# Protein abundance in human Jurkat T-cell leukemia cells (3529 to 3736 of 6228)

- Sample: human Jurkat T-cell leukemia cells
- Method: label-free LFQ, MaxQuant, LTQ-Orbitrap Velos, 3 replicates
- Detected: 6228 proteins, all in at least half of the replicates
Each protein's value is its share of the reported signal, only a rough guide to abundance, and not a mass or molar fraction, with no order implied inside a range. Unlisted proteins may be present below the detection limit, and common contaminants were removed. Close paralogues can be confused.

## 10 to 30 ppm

| symbol | protein id | description |
| --- | --- | --- |
| ACSL6 | Q9UKU0 | Long-chain-fatty-acid--CoA ligase 6 |
| AEBP1 | Q8IUX7 | Adipocyte enhancer-binding protein 1 |
| AFG2B | Q9BVQ7 | ATPase family gene 2 protein homolog B |
| AGO1 | Q9UL18 | Protein argonaute-1 |
| AGPAT5 | Q9NUQ2 | 1-acyl-sn-glycerol-3-phosphate acyltransferase epsilon |
| ALG1 | Q9BT22 | Chitobiosyldiphosphodolichol beta-mannosyltransferase |
| ANAPC10 | Q9UM13 | Anaphase-promoting complex subunit 10 |
| ANAPC4 | Q9UJX5 | Anaphase-promoting complex subunit 4 |
| ANKRD28 | O15084 | Serine/threonine-protein phosphatase 6 regulatory ankyrin repeat subunit A |
| ARFGAP1 | Q8N6T3 | ADP-ribosylation factor GTPase-activating protein 1 |
| ARHGAP19 | Q14CB8 | Rho GTPase-activating protein 19 |
| ARHGEF18 | Q6ZSZ5 | Rho guanine nucleotide exchange factor 18 |
| ARL6IP1 | Q15041 | ADP-ribosylation factor-like protein 6-interacting protein 1 |
| ARL6IP4 | Q66PJ3 | ADP-ribosylation factor-like protein 6-interacting protein 4 |
| ASAP1 | Q9ULH1 | Arf-GAP with SH3 domain, ANK repeat and PH domain-containing protein 1 |
| ASPSCR1 | Q9BZE9 | Tether containing UBX domain for GLUT4 |
| ATG16L1 | Q676U5 | Autophagy-related protein 16-1 |
| ATG7 | O95352 | Ubiquitin-like modifier-activating enzyme ATG7 |
| ATL2 | Q8NHH9 | Atlastin-2 |
| ATP11C | Q8NB49 | Phospholipid-transporting ATPase IG |
| B4DJJ3 | B4DJJ3 | cDNA FLJ52307 |
| BABAM2 | Q9NXR7 | BRISC and BRCA1-A complex member 2 |
| BAG3 | O95817 | BAG family molecular chaperone regulator 3 |
| BCKDHB | P21953 | 2-oxoisovalerate dehydrogenase subunit beta, mitochondrial |
| BLTP3A | Q6BDS2 | Bridge-like lipid transfer protein family member 3A |
| BUD23 | O43709 | 18S rRNA (guanine-N(7))-methyltransferase |
| C3 | P01024 | Complement C3 |
| CAMSAP1 | Q5T5Y3 | Calmodulin-regulated spectrin-associated protein 1 |
| CCNK | O75909 | Cyclin-K |
| CCNY | Q8ND76 | Cyclin-Y |
| CENPC | Q03188 | Centromere protein C |
| CENPH | Q9H3R5 | Centromere protein H |
| CEP128 | Q6ZU80 | Centrosomal protein of 128 kDa |
| CEP170 | Q5SW79 | Centrosomal protein of 170 kDa |
| CETN3 | O15182 | Centrin-3 |
| CFAP298 | P57076 | Cilia- and flagella-associated protein 298 |
| CHAF1B | Q13112 | Chromatin assembly factor 1 subunit B |
| CLGN | O14967 | Calmegin |
| CLIP1 | P30622 | CAP-Gly domain-containing linker protein 1 |
| CLK1 | P49759 | Dual specificity protein kinase CLK1 |
| COG8 | Q96MW5 | Conserved oligomeric Golgi complex subunit 8 |
| COX15 | Q7KZN9 | Heme A synthase COX15 |
| CRBN | Q96SW2 | Protein cereblon |
| CRYAB | P02511 | Alpha-crystallin B chain |
| CTCF | P49711 | Transcriptional repressor CTCF |
| CXXC1 | Q9P0U4 | CXXC-type zinc finger protein 1 |
| DCTD | P32321 | Deoxycytidylate deaminase |
| DDHD1 | Q8NEL9 | Phospholipase DDHD1 |
| DDX55 | Q8NHQ9 | ATP-dependent RNA helicase DDX55 |
| DERL1 | Q9BUN8 | Derlin-1 |
| DFFA | O00273 | DNA fragmentation factor subunit alpha |
| DGLUCY | Q7Z3D6 | D-glutamate cyclase, mitochondrial |
| DHODH | Q02127 | Dihydroorotate dehydrogenase (quinone), mitochondrial |
| DHX57 | Q6P158 | Putative ATP-dependent RNA helicase DHX57 |
| DNAJB2 | P25686 | DnaJ homolog subfamily B member 2 |
| DNASE2 | O00115 | Deoxyribonuclease-2-alpha |
| DOHH | Q9BU89 | Deoxyhypusine hydroxylase |
| DPH5 | Q9H2P9 | Diphthine methyl ester synthase |
| EPHA2 | P29317 | Ephrin type-A receptor 2 |
| ERBIN | Q96RT1 | Erbin |
| ERC1 | Q8IUD2 | ELKS/Rab6-interacting/CAST family member 1 |
| ERGIC3 | Q9Y282 | Endoplasmic reticulum-Golgi intermediate compartment protein 3 |
| FAM118B | Q9BPY3 | Protein FAM118B |
| FAM136A | Q96C01 | Protein FAM136A |
| FAM20B | O75063 | Glycosaminoglycan xylosylkinase |
| FERMT2 | Q96AC1 | Fermitin family homolog 2 |
| GALNT1 | Q10472 | Polypeptide N-acetylgalactosaminyltransferase 1 |
| GCA | P28676 | Grancalcin |
| GNPDA2 | Q8TDQ7 | Glucosamine-6-phosphate deaminase 2 |
| GOLGA2 | Q08379 | Golgin subfamily A member 2 |
| GPATCH1 | Q9BRR8 | G patch domain-containing protein 1 |
| GPATCH8 | Q9UKJ3 | G patch domain-containing protein 8 |
| GPD1L | Q8N335 | Glycerol-3-phosphate dehydrogenase 1-like protein |
| GPT2 | Q8TD30 | Alanine aminotransferase 2 |
| GPX3 | P22352 | Glutathione peroxidase 3 |
| GSTZ1 | O43708 | Maleylacetoacetate isomerase |
| GTF2H1 | P32780 | General transcription factor IIH subunit 1 |
| HDAC4 | P56524 | Histone deacetylase 4 |
| HEATR3 | Q7Z4Q2 | HEAT repeat-containing protein 3 |
| HERC1 | Q15751 | Probable E3 ubiquitin-protein ligase HERC1 |
| HINT2 | Q9BX68 | Adenosine 5'-monophosphoramidase HINT2 |
| HS2ST1 | Q7LGA3 | Heparan sulfate 2-O-sulfotransferase 1 |
| IFT172 | Q9UG01 | Intraflagellar transport protein 172 homolog |
| IGFBP2 | P18065 | Insulin-like growth factor-binding protein 2 |
| IKBKG | Q9Y6K9 | NF-kappa-B essential modulator |
| INPP5B | P32019 | Type II inositol 1,4,5-trisphosphate 5-phosphatase |
| INTS8 | Q75QN2 | Integrator complex subunit 8 |
| ITPRID2 | P28290 | Protein ITPRID2 |
| KYAT1 | Q16773 | Kynurenine--oxoglutarate transaminase 1 |
| LEMD3 | Q9Y2U8 | Inner nuclear membrane protein Man1 |
| LIN9 | Q5TKA1 | Protein lin-9 homolog |
| LMAN2L | Q9H0V9 | VIP36-like protein |
| LRRFIP2 | Q9Y608 | Leucine-rich repeat flightless-interacting protein 2 |
| LRSAM1 | Q6UWE0 | E3 ubiquitin-protein ligase LRSAM1 |
| LUC7L | Q9NQ29 | Putative RNA-binding protein Luc7-like 1 |
| MACROH2A2 | Q9P0M6 | Core histone macro-H2A.2 |
| MAIP1 | Q8WWC4 | m-AAA protease-interacting protein 1, mitochondrial |
| MAN1B1 | Q9UKM7 | Endoplasmic reticulum mannosyl-oligosaccharide 1,2-alpha-mannosidase |
| MAP2K3 | P46734 | Dual specificity mitogen-activated protein kinase kinase 3 |
| MAP3K20 | Q9NYL2 | Mitogen-activated protein kinase kinase kinase 20 |
| MAP3K4 | Q9Y6R4 | Mitogen-activated protein kinase kinase kinase 4 |
| MC1R | Q01726 | Melanocyte-stimulating hormone receptor |
| MECR | Q9BV79 | Enoyl-[acyl-carrier-protein] reductase, mitochondrial |
| MED10 | Q9BTT4 | Mediator of RNA polymerase II transcription subunit 10 |
| MEF2D | Q14814 | Myocyte-specific enhancer factor 2D |
| MEN1 | O00255 | Menin |
| METTL14 | Q9HCE5 | N(6)-adenosine-methyltransferase non-catalytic subunit METTL14 |
| MIEN1 | Q9BRT3 | Migration and invasion enhancer 1 |
| MOCS2 | O96007 | Molybdopterin synthase catalytic subunit |
| MPC2 | O95563 | Mitochondrial pyruvate carrier 2 |
| MPDU1 | O75352 | Mannose-P-dolichol utilization defect 1 protein |
| MPHOSPH10 | O00566 | U3 small nucleolar ribonucleoprotein protein MPP10 |
| MPZL1 | O95297 | Myelin protein zero-like protein 1 |
| MRPL17 | Q9NRX2 | Large ribosomal subunit protein bL17m |
| MRPL4 | Q9BYD3 | Large ribosomal subunit protein uL4m |
| NAA30 | Q147X3 | N-alpha-acetyltransferase 30 |
| NCOA7 | Q8NI08 | Nuclear receptor coactivator 7 |
| NCOR1 | O75376 | Nuclear receptor corepressor 1 |
| NDRG1 | Q92597 | Protein NDRG1 |
| NDUFA12 | Q9UI09 | NADH dehydrogenase [ubiquinone] 1 alpha subcomplex subunit 12 |
| NDUFB6 | O95139 | NADH dehydrogenase [ubiquinone] 1 beta subcomplex subunit 6 |
| OGDHL | Q9ULD0 | 2-oxoglutarate dehydrogenase-like, mitochondrial |
| OGFOD3 | Q6PK18 | 2-oxoglutarate and iron-dependent oxygenase domain-containing protein 3 |
| PAN2 | Q504Q3 | PAN2-PAN3 deadenylation complex catalytic subunit PAN2 |
| PANX1 | Q96RD7 | Pannexin-1 |
| PAPOLG | Q9BWT3 | Poly(A) polymerase gamma |
| PCYT1A | P49585 | Choline-phosphate cytidylyltransferase A |
| PEX14 | O75381 | Peroxisomal membrane protein PEX14 |
| PEX19 | P40855 | Peroxisomal biogenesis factor 19 |
| PEX3 | P56589 | Peroxisomal biogenesis factor 3 |
| PFN2 | P35080 | Profilin-2 |
| PHAF1 | Q9BSU1 | Phagosome assembly factor 1 |
| PHKA1 | P46020 | Phosphorylase b kinase regulatory subunit alpha, skeletal muscle isoform |
| PHKA2 | P46019 | Phosphorylase b kinase regulatory subunit alpha, liver isoform |
| PI4KA | P42356 | Phosphatidylinositol 4-kinase alpha |
| PIAS1 | O75925 | E3 SUMO-protein ligase PIAS1 |
| PIH1D1 | Q9NWS0 | PIH1 domain-containing protein 1 |
| PIK3C2B | O00750 | Phosphatidylinositol 4-phosphate 3-kinase C2 domain-containing subunit beta |
| PLEKHF1 | Q96S99 | Pleckstrin homology domain-containing family F member 1 |
| PLOD3 | O60568 | Multifunctional procollagen lysine hydroxylase and glycosyltransferase LH3 |
| POLA1 | P09884 | DNA polymerase alpha catalytic subunit |
| PPP1R2/PPP1R2B | P41236 | Protein phosphatase inhibitor 2 |
| PPP4R3A | Q6IN85 | Serine/threonine-protein phosphatase 4 regulatory subunit 3A |
| PQBP1 | O60828 | Polyglutamine-binding protein 1 |
| PRKD1 | Q15139 | Serine/threonine-protein kinase D1 |
| PRPF18 | Q99633 | Pre-mRNA-splicing factor 18 |
| PRUNE1 | Q86TP1 | Exopolyphosphatase PRUNE1 |
| PTGR2 | Q8N8N7 | Prostaglandin reductase 2 |
| QPRT | Q15274 | Nicotinate-nucleotide pyrophosphorylase [carboxylating] |
| RABEP2 | Q9H5N1 | Rab GTPase-binding effector protein 2 |
| RBM3 | P98179 | RNA-binding protein 3 |
| RBM6 | P78332 | RNA-binding protein 6 |
| RNGTT | O60942 | mRNA-capping enzyme |
| RPAP2 | Q8IXW5 | Putative RNA polymerase II subunit B1 CTD phosphatase RPAP2 |
| RPF1 | Q9H9Y2 | Ribosome production factor 1 |
| RRAGA | Q7L523 | Ras-related GTP-binding protein A |
| RRS1 | Q15050 | Ribosome biogenesis regulatory protein homolog |
| RTTN | Q86VV8 | Rotatin |
| RXRB | P28702 | Retinoic acid receptor RXR-beta |
| SAP30BP | Q9UHR5 | SAP30-binding protein |
| SETMAR | Q53H47 | Histone-lysine N-methyltransferase SETMAR |
| SHOC2 | Q9UQ13 | Leucine-rich repeat protein SHOC-2 |
| SLC29A1 | Q99808 | Equilibrative nucleoside transporter 1 |
| SLC2A1 | P11166 | Solute carrier family 2, facilitated glucose transporter member 1 |
| SLC44A1 | Q8WWI5 | Choline transporter-like protein 1 |
| SMARCAL1 | Q9NZC9 | SWI/SNF-related matrix-associated actin-dependent regulator of chromatin subfamily A-like protein 1 |
| SNF8 | Q96H20 | Vacuolar-sorting protein SNF8 |
| SNX12 | Q9UMY4 | Sorting nexin-12 |
| SNX17 | Q15036 | Sorting nexin-17 |
| SPINT1 | O43278 | Kunitz-type protease inhibitor 1 |
| SRP19 | P09132 | Signal recognition particle 19 kDa protein |
| STUB1 | Q9UNE7 | E3 ubiquitin-protein ligase CHIP |
| STX4 | Q12846 | Syntaxin-4 |
| TARBP1 | Q13395 | tRNA (guanosine(18)-2'-O)-methyltransferase TARBP1 |
| TBC1D23 | Q9NUY8 | TBC1 domain family member 23 |
| TEX2 | Q8IWB9 | Testis-expressed protein 2 |
| TIMM8A | O60220 | Mitochondrial import inner membrane translocase subunit Tim8 A |
| TMEM30A | Q9NV96 | Cell cycle control protein 50A |
| TMEM87A | Q8NBN3 | Transmembrane protein 87A |
| TMX4 | Q9H1E5 | Thioredoxin-related transmembrane protein 4 |
| TNFAIP3 | P21580 | Tumor necrosis factor alpha-induced protein 3 |
| TNIP1 | Q15025 | TNFAIP3-interacting protein 1 |
| TOLLIP | Q9H0E2 | Toll-interacting protein |
| TRAV38-2DV8 | A0JD32 | T cell receptor alpha variable 38-2/delta variable 8 |
| TRIM27 | P14373 | Zinc finger protein RFP |
| TRMT11 | Q7Z4G4 | tRNA (guanine(10)-N(2))-methyltransferase TRMT11 |
| TTF1 | Q15361 | Transcription termination factor 1 |
| TUT4 | Q5TAX3 | Terminal uridylyltransferase 4 |
| UBAP2 | Q5T6F2 | Ubiquitin-associated protein 2 |
| UBE2C | O00762 | Ubiquitin-conjugating enzyme E2 C |
| ULK3 | Q6PHR2 | Serine/threonine-protein kinase ULK3 |
| URM1 | Q9BTM9 | Ubiquitin-related modifier 1 |
| USP36 | Q9P275 | Ubiquitin carboxyl-terminal hydrolase 36 |
| VPS39 | Q96JC1 | Vam6/Vps39-like protein |
| WARS2 | Q9UGM6 | Tryptophan--tRNA ligase, mitochondrial |
| WASF2 | Q9Y6W5 | Actin-binding protein WASF2 |
| XIAP | P98170 | E3 ubiquitin-protein ligase XIAP |
| XPNPEP3 | Q9NQH7 | Xaa-Pro aminopeptidase 3 |
| YEATS4 | O95619 | YEATS domain-containing protein 4 |
| YJU2 | Q9BW85 | Splicing factor YJU2 |
| YTHDC1 | Q96MU7 | YTH domain-containing protein 1 |
| ZBTB7A | O95365 | Zinc finger and BTB domain-containing protein 7A |
| ZC3H4 | Q9UPT8 | Zinc finger CCCH domain-containing protein 4 |
| ZCCHC3 | Q9NUD5 | Zinc finger CCHC domain-containing protein 3 |
| ZNF148 | Q9UQR1 | Zinc finger protein 148 |
| ZNFX1 | Q9P2E3 | NFX1-type zinc finger-containing protein 1 |
| ZNG1A/ZNG1B/ZNG1C/… | Q9BRT8 | Zinc-regulated GTPase metalloprotein activator 1A |
| ZYX | Q15942 | Zyxin |